**EFEMP1 – EGF-containing fibulin-like extracellular matrix protein 1 in Macaca mulatta [G7NA36]**

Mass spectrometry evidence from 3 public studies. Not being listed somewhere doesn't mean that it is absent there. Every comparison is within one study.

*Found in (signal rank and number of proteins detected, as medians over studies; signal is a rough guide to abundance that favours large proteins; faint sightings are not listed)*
aortic arch  #82 of 4800 (1 study)
carotid artery  #130 of 4500 (1 study)
aqueous humor  #25 of 170 (1 study)
femoral vein  #250 of 3300 (1 study)
uterus  #350 of 4800 (1 study)
femoral artery  #350 of 3500 (1 study)
fallopian tube  #560 of 6400 (1 study)
lung  #610 of 6200 (1 study)
skin of back  #880 of 5300 (1 study)
facial skin  #840 of 3400 (1 study)
cecum  #1300 of 6500 (1 study)
ileocecum  #1300 of 5300 (1 study)
stomach  #1500 of 6600 (1 study)
ovary  #1300 of 4400 (1 study)
pituitary gland  #1800 of 7200 (1 study)
adrenal gland  #2000 of 7100 (1 study)
thyroid gland  #1700 of 5000 (1 study)
spleen  #2700 of 6400 (1 study)
duodenum  #2600 of 5900 (1 study)
kidney  #2800 of 5900 (1 study)
heart  #2200 of 3300 (1 study)
pancreas  #3400 of 5300 (1 study)
hypothalamus  #3800 of 6100 (1 study)
hippocampus  #4000 of 5800 (1 study)
supramarginal gyrus  #4200 of 6200 (1 study)

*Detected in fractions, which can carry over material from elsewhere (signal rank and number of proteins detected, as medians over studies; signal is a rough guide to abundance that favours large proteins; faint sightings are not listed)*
amniotic fluid, depleted of abundant proteins  #46 of 1300 (1 study)

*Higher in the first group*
aortic arch of female rhesus macaques | elderly (23-27 years) vs juvenile (3 years) | 3.1× (n=4)

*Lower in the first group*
aqueous humor of rhesus macaques with porcine corneal xenografts | rejection ongoing vs surviving non-rejected graft | 2.7× (n=5)
aqueous humor of rhesus macaques with porcine corneal xenografts | graft rejection vs surviving non-rejected graft | 4.4× (n=5)